# Gallus gallus UDG domain-containing protein (TDG)

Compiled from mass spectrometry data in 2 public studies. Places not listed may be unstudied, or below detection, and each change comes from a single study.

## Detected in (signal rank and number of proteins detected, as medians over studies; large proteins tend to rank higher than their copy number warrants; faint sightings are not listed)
chondrogenic micromass culture: #3300 of 5900 (1 study)

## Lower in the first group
chondrogenic micromass cultures from chicken embryonic limb bud chondroprogenitor cells | day 15 vs day 1 of chondrogenic culture | 3.7x (n=3)
chondrogenic micromass cultures from chicken embryonic limb bud chondroprogenitor cells | day 6 vs day 1 of chondrogenic culture | 2.5x (n=3)

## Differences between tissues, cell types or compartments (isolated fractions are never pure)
Gallus gallus embryo cells | migrasomes (collagen) vs cell body | 2x lower (n=3)
Gallus gallus embryo cells | migrasomes (trypsin) vs cell body | 2.3x lower (n=2)